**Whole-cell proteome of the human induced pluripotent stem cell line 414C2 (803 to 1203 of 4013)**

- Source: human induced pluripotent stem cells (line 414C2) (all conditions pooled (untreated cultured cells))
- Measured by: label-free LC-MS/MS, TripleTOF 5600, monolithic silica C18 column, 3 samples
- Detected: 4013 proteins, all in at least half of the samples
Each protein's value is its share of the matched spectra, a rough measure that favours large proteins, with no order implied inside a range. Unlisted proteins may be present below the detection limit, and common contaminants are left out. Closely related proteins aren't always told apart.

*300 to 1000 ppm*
symbol,description
ACSL4,Long-chain-fatty-acid--CoA ligase 4
ACTA1,"Actin, alpha skeletal muscle"
AGPS,"Alkyldihydroxyacetonephosphate synthase, peroxisomal"
AHSA1,Activator of 90 kDa heat shock protein ATPase homolog 1
AIMP2,Aminoacyl tRNA synthase complex-interacting multifunctional protein 2
AP3B1,AP-3 complex subunit beta-1
ARFGEF1,Brefeldin A-inhibited guanine nucleotide-exchange protein 1
ARHGEF2,Rho guanine nucleotide exchange factor 2
ARID1A,AT-rich interactive domain-containing protein 1A
ARMT1,Damage-control phosphatase ARMT1
ARPC2,Actin-related protein 2/3 complex subunit 2
ASS1,Argininosuccinate synthase
ATXN2L,Ataxin-2-like protein
BAG6,Large proline-rich protein BAG6
BZW2,eIF5-mimic protein 1
CNN2,Calponin-2
CPNE3,Copine-3
CPSF3,Cleavage and polyadenylation specificity factor subunit 3
CPSF6,Cleavage and polyadenylation specificity factor subunit 6
CUL1,Cullin-1
CUL3,Cullin-3
DEK,Protein DEK
DLAT,"Dihydrolipoyllysine-residue acetyltransferase component of pyruvate dehydrogenase complex, mitochondrial"
DNAJA2,DnaJ homolog subfamily A member 2
EIF2A,Eukaryotic translation initiation factor 2A
EIF2AK2,"Interferon-induced, double-stranded RNA-activated protein kinase"
EIF5,Eukaryotic translation initiation factor 5
EPCAM,Epithelial cell adhesion molecule
FLOT2,Flotillin-2
GALNT2,Polypeptide N-acetylgalactosaminyltransferase 2
GET3,ATPase GET3
GLDC,"Glycine dehydrogenase (decarboxylating), mitochondrial"
GNL3,Guanine nucleotide-binding protein-like 3
GPC4,Glypican-4
GPD2,"Glycerol-3-phosphate dehydrogenase, mitochondrial"
GTPBP4,GTP-binding protein 4
H2BC14,Histone H2B type 1-M
HADHB,"Trifunctional enzyme subunit beta, mitochondrial"
HARS1,"Histidine--tRNA ligase, cytoplasmic"
HDAC1,Histone deacetylase 1
LASP1,LIM and SH3 domain protein 1
LMAN2,Vesicular integral-membrane protein VIP36
LRBA,Lipopolysaccharide-responsive and beige-like anchor protein
MAGED2,Melanoma-associated antigen D2
MAGOH,Protein mago nashi homolog
MCCC2,"Methylcrotonoyl-CoA carboxylase beta chain, mitochondrial"
MDC1,Mediator of DNA damage checkpoint protein 1
MTCH2,Mitochondrial carrier homolog 2
MYO6,Unconventional myosin-VI
NAE1,NEDD8-activating enzyme E1 regulatory subunit
NUP188,Nucleoporin NUP188
NUP210,Nuclear pore membrane glycoprotein 210
NUP98,Nuclear pore complex protein Nup98-Nup96
PAPSS1,Bifunctional 3'-phosphoadenosine 5'-phosphosulfate synthase 1
PBRM1,Protein polybromo-1
PDXDC1,Pyridoxal-dependent decarboxylase domain-containing protein 1
PFKL,"ATP-dependent 6-phosphofructokinase, liver type"
PGLS,6-phosphogluconolactonase
PGRMC1,Membrane-associated progesterone receptor component 1
PSMB3,Proteasome subunit beta type-3
PSMB6,Proteasome subunit beta type-6
PTPA,Serine/threonine-protein phosphatase 2A activator
QPRT,Nicotinate-nucleotide pyrophosphorylase [carboxylating]
RAD21,Double-strand-break repair protein rad21 homolog
RFC4,Replication factor C subunit 4
RPA3,Replication protein A 14 kDa subunit
RPL13,Large ribosomal subunit protein eL13
RPL26,Large ribosomal subunit protein uL24
RPL27,Large ribosomal subunit protein eL27
RPL35,Large ribosomal subunit protein uL29
RPS23,Small ribosomal subunit protein uS12
RPS26,Small ribosomal subunit protein eS26
SCFD1,Sec1 family domain-containing protein 1
SEC31A,Protein transport protein Sec31A
SEPTIN11,Septin-11
SKIC8,Superkiller complex protein 8
SMARCA1,SWI/SNF-related matrix-associated actin-dependent regulator of chromatin subfamily A member 1
SRM,Spermidine synthase
SSBP1,"Single-stranded DNA-binding protein, mitochondrial"
SUPT6H,Transcription elongation factor SPT6
TBL3,Transducin beta-like protein 3
TCOF1,Treacle protein
TIMM44,Mitochondrial import inner membrane translocase subunit TIM44
TPX2,Targeting protein for Xklp2
TRIM24,Transcription intermediary factor 1-alpha
UBA6,Ubiquitin-like modifier-activating enzyme 6
VIM,Vimentin
WDR36,WD repeat-containing protein 36

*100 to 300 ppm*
gene,protein name
AAAS,Aladin
ACADM,"Medium-chain specific acyl-CoA dehydrogenase, mitochondrial"
ACADVL,"Very long-chain specific acyl-CoA dehydrogenase, mitochondrial"
ACAT1,"Acetyl-CoA acetyltransferase, mitochondrial"
ACOT9,"Acyl-coenzyme A thioesterase 9, mitochondrial"
ACP1,Low molecular weight phosphotyrosine protein phosphatase
ACTR2,Actin-related protein 2
AGL,Glycogen debranching enzyme
AGO2,Protein argonaute-2
AHCTF1,Protein ELYS
AIMP1,Aminoacyl tRNA synthase complex-interacting multifunctional protein 1
ALDH1B1,"Aldehyde dehydrogenase X, mitochondrial"
ALDH6A1,"Methylmalonate-semialdehyde/malonate-semialdehyde dehydrogenase [acylating], mitochondrial"
ALPL,"Alkaline phosphatase, tissue-nonspecific isozyme"
ANK3,Ankyrin-3
ANP32E,Acidic leucine-rich nuclear phosphoprotein 32 family member E
ANXA3,Annexin A3
AP1G1,AP-1 complex subunit gamma-1
AP2A2,AP-2 complex subunit alpha-2
AP2M1,AP-2 complex subunit mu
APMAP,Adipocyte plasma membrane-associated protein
APOE,Apolipoprotein E
ARL3,ADP-ribosylation factor-like protein 3
ARPC1A,Actin-related protein 2/3 complex subunit 1A
ARPC4,Actin-related protein 2/3 complex subunit 4
ASCC3,Activating signal cointegrator 1 complex subunit 3
ASMTL,Probable bifunctional dTTP/UTP pyrophosphatase/methyltransferase protein
ATAD3A,ATPase family AAA domain-containing protein 3A
ATP5F1C,"ATP synthase F(1) complex subunit gamma, mitochondrial"
BCAT1,"Branched-chain-amino-acid aminotransferase, cytosolic"
BCLAF1,Bcl-2-associated transcription factor 1
BLMH,Bleomycin hydrolase
BLVRA,Biliverdin reductase A
BMS1,Ribosome biogenesis protein BMS1 homolog
BSG,Basigin
CAPNS1,Calpain small subunit 1
CARHSP1,Calcium-regulated heat-stable protein 1
CARM1,Histone-arginine methyltransferase CARM1
CCAR1,Cell division cycle and apoptosis regulator protein 1
CCDC6,Coiled-coil domain-containing protein 6
CDC37,Hsp90 co-chaperone Cdc37
CDC73,Parafibromin
CDH1,Cadherin-1
CGN,Cingulin
CHD7,Chromodomain-helicase-DNA-binding protein 7
CHERP,Calcium homeostasis endoplasmic reticulum protein
CHMP4B,Charged multivesicular body protein 4b
CIAPIN1,Anamorsin
CKMT1A,"Creatine kinase U-type, mitochondrial"
CNP,"2',3'-cyclic-nucleotide 3'-phosphodiesterase"
COPS6,COP9 signalosome complex subunit 6
CORO1B,Coronin-1B
COX4I1,"Cytochrome c oxidase subunit 4 isoform 1, mitochondrial"
COX5A,"Cytochrome c oxidase subunit 5A, mitochondrial"
COX5B,"Cytochrome c oxidase subunit 5B, mitochondrial"
COX6B1,Cytochrome c oxidase subunit 6B1
CPSF1,Cleavage and polyadenylation specificity factor subunit 1
CPT2,"Carnitine O-palmitoyltransferase 2, mitochondrial"
CRABP1,Cellular retinoic acid-binding protein 1
CRABP2,Cellular retinoic acid-binding protein 2
CRKL,Crk-like protein
CRMP1,Dihydropyrimidinase-related protein 1
CSNK2A2,Casein kinase II subunit alpha'
CSNK2B,Casein kinase II subunit beta
CSRP2,Cysteine and glycine-rich protein 2
CSTF2,Cleavage stimulation factor subunit 2
CSTF3,Cleavage stimulation factor subunit 3
CXADR,Coxsackievirus and adenovirus receptor
CYP51A1,Lanosterol 14-alpha demethylase
DAZAP1,DAZ-associated protein 1
DBI,Acyl-CoA-binding protein
DCTN1,Dynactin subunit 1
DDT,D-dopachrome decarboxylase
DDX27,Probable ATP-dependent RNA helicase DDX27
DDX47,Probable ATP-dependent RNA helicase DDX47
DDX54,ATP-dependent RNA helicase DDX54
DHCR24,Delta(24)-sterol reductase
DHX30,ATP-dependent RNA helicase DHX30
DHX36,ATP-dependent DNA/RNA helicase DHX36
DIS3,Exosome complex exonuclease RRP44
DLST,"Dihydrolipoyllysine-residue succinyltransferase component of 2-oxoglutarate dehydrogenase complex, mitochondrial"
DNAJA1,DnaJ homolog subfamily A member 1
DNAJB1,DnaJ homolog subfamily B member 1
DNAJC10,DnaJ homolog subfamily C member 10
DNAJC2,DnaJ homolog subfamily C member 2
DNAJC7,DnaJ homolog subfamily C member 7
DNTTIP2,Deoxynucleotidyltransferase terminal-interacting protein 2
DPPA4,Developmental pluripotency-associated protein 4
DPY30,Protein dpy-30 homolog
DSG2,Desmoglein-2
DYNC1I2,Cytoplasmic dynein 1 intermediate chain 2
DYNLL1,"Dynein light chain 1, cytoplasmic"
ECH1,"Delta(3,5)-Delta(2,4)-dienoyl-CoA isomerase, mitochondrial"
EDC4,Enhancer of mRNA-decapping protein 4
EDF1,Endothelial differentiation-related factor 1
EEF1E1,Eukaryotic translation elongation factor 1 epsilon-1
EIF2S2,Eukaryotic translation initiation factor 2 subunit 2
EIF3F,Eukaryotic translation initiation factor 3 subunit F
EIF3G,Eukaryotic translation initiation factor 3 subunit G
EIF4A2,Eukaryotic initiation factor 4A-II
EMC1,ER membrane protein complex subunit 1
EMD,Emerin
EPHX1,Epoxide hydrolase 1
ERH,Enhancer of rudimentary homolog
ERLIN2,Erlin-2
ERO1A,ERO1-like protein alpha
ESD,S-formylglutathione hydrolase
ESRP1,Epithelial splicing regulatory protein 1
EXOSC10,Exosome complex component 10
FABP5,Fatty acid-binding protein 5
FAM98B,Protein FAM98B
FEN1,Flap endonuclease 1
FKBP10,Peptidyl-prolyl cis-trans isomerase FKBP10
FKBP5,Peptidyl-prolyl cis-trans isomerase FKBP5
FTO,Alpha-ketoglutarate-dependent dioxygenase FTO
FTSJ3,pre-rRNA 2'-O-ribose RNA methyltransferase FTSJ3
G3BP2,Ras GTPase-activating protein-binding protein 2
GEMIN5,Gem-associated protein 5
GLOD4,Glyoxalase domain-containing protein 4
GRHPR,Glyoxylate reductase/hydroxypyruvate reductase
GSPT1,Eukaryotic peptide chain release factor GTP-binding subunit ERF3A
GSR,"Glutathione reductase, mitochondrial"
GTF3C1,General transcription factor 3C polypeptide 1
HDAC2,Histone deacetylase 2
HDGFL2,Hepatoma-derived growth factor-related protein 2
HELLS,Lymphoid-specific helicase
HEXB,Beta-hexosaminidase subunit beta
HINT1,Adenosine 5'-monophosphoramidase HINT1
HM13,Signal peptide peptidase
HNRNPH3,Heterogeneous nuclear ribonucleoprotein H3
IGFBP2,Insulin-like growth factor-binding protein 2
IPO11,Importin-11
ISOC2,Isochorismatase domain-containing protein 2
ITGB1,Integrin beta-1
JUP,Junction plakoglobin
KLC1,Kinesin light chain 1
KPNA3,Importin subunit alpha-4
LAS1L,Ribosomal biogenesis protein LAS1L
LETM1,Mitochondrial proton/calcium exchanger protein
LIG1,DNA ligase 1
LIG3,DNA ligase 3
LLGL1,Lethal(2) giant larvae protein homolog 1
LMAN1,Protein ERGIC-53
LMNA,Prelamin-A/C
LPCAT1,Lysophosphatidylcholine acyltransferase 1
LRP1,Prolow-density lipoprotein receptor-related protein 1
LSS,Lanosterol synthase
LYAR,Cell growth-regulating nucleolar protein
MANF,Mesencephalic astrocyte-derived neurotrophic factor
MAPK1,Mitogen-activated protein kinase 1
MARCKSL1,MARCKS-related protein
MCTS1,Malignant T-cell-amplified sequence 1
METAP2,Methionine aminopeptidase 2
MIF,Macrophage migration inhibitory factor
MOGS,Mannosyl-oligosaccharide glucosidase
MOV10,Helicase MOV-10
MRE11,Double-strand break repair protein MRE11
MYO1B,Unconventional myosin-Ib
NACA,Nascent polypeptide-associated complex subunit alpha
NACC1,Nucleus accumbens-associated protein 1
NAPA,Alpha-soluble NSF attachment protein
NAXE,NAD(P)H-hydrate epimerase
NCAPG,Condensin complex subunit 3
NCAPH,Condensin complex subunit 2
NDUFS2,"NADH dehydrogenase [ubiquinone] iron-sulfur protein 2, mitochondrial"
NDUFV1,"NADH dehydrogenase [ubiquinone] flavoprotein 1, mitochondrial"
NIFK,MKI67 FHA domain-interacting nucleolar phosphoprotein
NMT1,Glycylpeptide N-tetradecanoyltransferase 1
NOC2L,Nucleolar complex protein 2 homolog
NOL11,Nucleolar protein 11
NOL6,Nucleolar protein 6
NOP2,28S rRNA (cytosine(4447)-C(5))-methyltransferase
NPM3,Nucleoplasmin-3
NRAS,GTPase NRas
NSDHL,"Sterol-4-alpha-carboxylate 3-dehydrogenase, decarboxylating"
NSFL1C,NSFL1 cofactor p47
NT5DC2,5'-nucleotidase domain-containing protein 2
NUP153,Nuclear pore complex protein Nup153
NUP214,Nuclear pore complex protein Nup214
NUP50,Nuclear pore complex protein Nup50
NUP54,Nucleoporin p54
NUP62,Nuclear pore glycoprotein p62
NUP88,Nuclear pore complex protein Nup88
OAT,"Ornithine aminotransferase, mitochondrial"
OGT,UDP-N-acetylglucosamine--peptide N-acetylglucosaminyltransferase 110 kDa subunit
OXSR1,Serine/threonine-protein kinase OSR1
P4HA1,Prolyl 4-hydroxylase subunit alpha-1
PABPC4,Polyadenylate-binding protein 4
PABPN1,Polyadenylate-binding protein 2
PAFAH1B2,Platelet-activating factor acetylhydrolase IB subunit alpha2
PCYOX1,Prenylcysteine oxidase 1
PES1,Pescadillo homolog
PGM3,Phosphoacetylglucosamine mutase
PHF6,PHD finger protein 6
PICALM,Phosphatidylinositol-binding clathrin assembly protein
PLCG1,"1-phosphatidylinositol 4,5-bisphosphate phosphodiesterase gamma-1"
PLD3,5'-3' exonuclease PLD3
PLOD1,"Procollagen-lysine,2-oxoglutarate 5-dioxygenase 1"
POGZ,Pogo transposable element with ZNF domain
POLA1,DNA polymerase alpha catalytic subunit
POLDIP3,Polymerase delta-interacting protein 3
POLR2B,DNA-directed RNA polymerase II subunit RPB2
PPID,Peptidyl-prolyl cis-trans isomerase D
PPP1R12A,Protein phosphatase 1 regulatory subunit 12A
PPP2R2A,Serine/threonine-protein phosphatase 2A 55 kDa regulatory subunit B alpha isoform
PPP2R5D,Serine/threonine-protein phosphatase 2A 56 kDa regulatory subunit delta isoform
PPP6R3,Serine/threonine-protein phosphatase 6 regulatory subunit 3
PPT1,Palmitoyl-protein thioesterase 1
PRPF31,U4/U6 small nuclear ribonucleoprotein Prp31
PRPSAP2,Phosphoribosyl pyrophosphate synthase-associated protein 2
PRRC2C,Protein PRRC2C
PSMB4,Proteasome subunit beta type-4
PSMB7,Proteasome subunit beta type-7
PSMD4,26S proteasome non-ATPase regulatory subunit 4
PUM3,Pumilio homolog 3
PUS7,Pseudouridylate synthase 7 homolog
PYCR2,Pyrroline-5-carboxylate reductase 2
RAB2A,Ras-related protein Rab-2A
RAB3GAP2,Rab3 GTPase-activating protein non-catalytic subunit
RAB6A,Ras-related protein Rab-6A
RALY,RNA-binding protein Raly
RBM12B,RNA-binding protein 12B
RBM17,Splicing factor 45
RBPMS,RNA-binding protein with multiple splicing
RCC1,Regulator of chromosome condensation
RFC2,Replication factor C subunit 2
RFC5,Replication factor C subunit 5
RNPEP,Aminopeptidase B
RPL14,Large ribosomal subunit protein eL14
RPL19,Large ribosomal subunit protein eL19
RPL21,Large ribosomal subunit protein eL21
RPL22,Large ribosomal subunit protein eL22
RPL27A,Large ribosomal subunit protein uL15
RPL28,Large ribosomal subunit protein eL28
RPL31,Large ribosomal subunit protein eL31
RPL32,Large ribosomal subunit protein eL32
RPL35A,Large ribosomal subunit protein eL33
RPL37A,Large ribosomal subunit protein eL43
RPRD1A,Regulation of nuclear pre-mRNA domain-containing protein 1A
RPS15,Small ribosomal subunit protein uS19
RPS20,Small ribosomal subunit protein uS10
RPS21,Small ribosomal subunit protein eS21
RPS24,Small ribosomal subunit protein eS24
RPS25,Small ribosomal subunit protein eS25
RPS29,Small ribosomal subunit protein uS14
RRP1B,Ribosomal RNA processing protein 1 homolog B
RRP9,U3 small nucleolar RNA-interacting protein 2
RRS1,Ribosome biogenesis regulatory protein homolog
SACM1L,Phosphatidylinositol-3-phosphatase SAC1
SALL2,Sal-like protein 2
SAMHD1,Deoxynucleoside triphosphate triphosphohydrolase SAMHD1
SAR1A,Small COPII coat GTPase SAR1A
SARNP,SAP domain-containing ribonucleoprotein
SART1,U4/U6.U5 tri-snRNP-associated protein 1
SEC23B,Protein transport protein Sec23B
SEC63,Translocation protein SEC63 homolog
SF3B6,Splicing factor 3B subunit 6
SH3GL1,Endophilin-A2
SIN3A,Paired amphipathic helix protein Sin3a
SKP1,S-phase kinase-associated protein 1
SLC25A11,Mitochondrial 2-oxoglutarate/malate carrier protein
SMARCD1,SWI/SNF-related matrix-associated actin-dependent regulator of chromatin subfamily D member 1
SMARCE1,SWI/SNF-related matrix-associated actin-dependent regulator of chromatin subfamily E member 1
SMU1,WD40 repeat-containing protein SMU1
SNRNP40,U5 small nuclear ribonucleoprotein 40 kDa protein
SNRPB,Small nuclear ribonucleoprotein-associated proteins B and B'
SNRPD3,Small nuclear ribonucleoprotein Sm D3
SNU13,NHP2-like protein 1
SNX2,Sorting nexin-2
SRSF6,Serine/arginine-rich splicing factor 6
ST13P5,Putative protein FAM10A5
STAT3,Signal transducer and activator of transcription 3
STAU1,Double-stranded RNA-binding protein Staufen homolog 1
STT3A,Dolichyl-diphosphooligosaccharide--protein glycosyltransferase subunit STT3A
SUGP2,SURP and G-patch domain-containing protein 2
SYNE2,Nesprin-2
TAGLN,Transgelin
TBCA,Tubulin-specific chaperone A
TECR,Very-long-chain enoyl-CoA reductase
TEX10,Testis-expressed protein 10
TFRC,Transferrin receptor protein 1
TM9SF3,Transmembrane 9 superfamily member 3
TMOD3,Tropomodulin-3
TMSB4X,Thymosin beta-4
TMX1,Thioredoxin-related transmembrane protein 1
TOMM40,Mitochondrial import receptor subunit TOM40 homolog
TOMM70,Mitochondrial import receptor subunit TOM70
TP53BP1,TP53-binding protein 1
TPT1,Translationally-controlled tumor protein
TSR1,Pre-rRNA-processing protein TSR1 homolog
TUBA1A,Tubulin alpha-1A chain
TUBB3,Tubulin beta-3 chain
TWF2,Twinfilin-2
TXNRD1,"Thioredoxin reductase 1, cytoplasmic"
UBA3,NEDD8-activating enzyme E1 catalytic subunit
UBE2D3,Ubiquitin-conjugating enzyme E2 D3
UBE2O,(E3-independent) E2 ubiquitin-conjugating enzyme
UBXN7,UBX domain-containing protein 7
UMPS,Uridine 5'-monophosphate synthase
UQCRFS1,"Cytochrome b-c1 complex subunit Rieske, mitochondrial"
UTP14A,U3 small nucleolar RNA-associated protein 14 homolog A
UTP18,U3 small nucleolar RNA-associated protein 18 homolog
VAPB,Vesicle-associated membrane protein-associated protein B/C
VASP,Vasodilator-stimulated phosphoprotein
VRTN,Vertnin
WDR3,WD repeat-containing protein 3
WDR43,WD repeat-containing protein 43
WDR75,WD repeat-containing protein 75
YLPM1,YLP motif-containing protein 1
ZFR,Zinc finger RNA-binding protein
ZMYM3,Zinc finger MYM-type protein 3
ZNF638,Zinc finger protein 638
ZYX,Zyxin